Sus scrofa LIMCH1, LIM and calponin homology domains 1 [A0A287AMS3]

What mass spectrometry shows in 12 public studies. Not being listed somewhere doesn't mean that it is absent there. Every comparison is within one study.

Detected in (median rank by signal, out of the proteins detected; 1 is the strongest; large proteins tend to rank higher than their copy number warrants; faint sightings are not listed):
caudate nucleus	#490 of 5100 (1 study)
lung lower lobe	#520 of 3200 (1 study)
lung upper lobe	#510 of 2900 (1 study)
skeletal muscle	#260 of 780 (1 study)
longissimus dorsi muscle	#670 of 5100 (1 study)
lung	#770 of 4200 (2 studies, 430 to 1100)
lung	#880 of 4600 (1 study)
right atrium	#1000 of 5200 (1 study)
left ventricle	#990 of 5000 (1 study)
left atrium	#1000 of 5200 (1 study)
skeletal muscle	#810 of 3000 (1 study)
right ventricle	#1200 of 5000 (1 study)
cerebral cortex	#1500 of 4600 (1 study)
fermented sausage (Sus scrofa with Lactococcus lactis)	#990 of 1900 (1 study)
pituitary gland	#2200 of 6400 (1 study)
kidney	#2300 of 3300 (1 study)

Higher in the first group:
Duchenne muscular dystrophy model (DMD exon 52 deletion) vs wild type, in skeletal muscle (tibialis cranialis) of 3.5-month-old pigs: 1.8-fold (n=3)

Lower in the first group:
6 months vs 0 months old, large-body Lijiang pigs, in longissimus dorsi muscle of large-body Lijiang pigs: 1.6-fold (n=3)
6 months vs 0 months old, small-body Lijiang pigs, in longissimus dorsi muscle of small-body Lijiang pigs: 1.6-fold (n=3)